pepA (Probable cytosol aminopeptidase), Clostridioides difficile

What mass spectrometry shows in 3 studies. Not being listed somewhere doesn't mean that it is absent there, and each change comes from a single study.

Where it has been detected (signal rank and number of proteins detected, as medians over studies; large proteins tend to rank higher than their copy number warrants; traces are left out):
- cultured cells: no. 770 of 1600 (1 study)
- cultured cells (Clostridioides difficile with Agathobacter rectalis): no. 1200 of 1700 (1 study)

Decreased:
- co-culture with Bifidobacterium longum (separated by transwell membrane, 10 h) vs monoculture, in Clostridioides difficile ATCC 9689 cells grown in RCM medium in a transwell bottom chamber: 2.9-fold (n=4)